# PA3886, TIGR01459 family HAD-type hydrolase, Pseudomonas aeruginosa

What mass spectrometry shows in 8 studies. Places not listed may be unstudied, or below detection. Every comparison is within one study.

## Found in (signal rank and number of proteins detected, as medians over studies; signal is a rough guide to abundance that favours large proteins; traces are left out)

- cultured cells (Pseudomonas aeruginosa with Pseudomonas phage phiKZ); rank 1600 of 3000 (2 studies, 1300 to 1800)
- cultured cells; rank 1800 of 3500 (6 studies, 1600 to 2000)
- cultured cells (Pseudomonas aeruginosa with Pseudomonas phage WCHPA-P1); rank 2300 of 3400 (1 study)

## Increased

- Pseudomonas aeruginosa cultured in LB medium to early stationary phase; oxaborole-resistant mutant 5 vs wild type: 1.7-fold (n=4)
- Pseudomonas aeruginosa cultured in LB medium to early stationary phase; oxaborole-resistant mutant 7 vs wild type: 1.7-fold (n=4)
- Pseudomonas aeruginosa cultured in LB medium to early stationary phase; oxaborole-resistant mutant 10 vs wild type: 1.7-fold (n=4)
- Pseudomonas aeruginosa cultured in LB medium to early stationary phase; oxaborole-resistant mutant 11 vs wild type: 1.8-fold (n=4)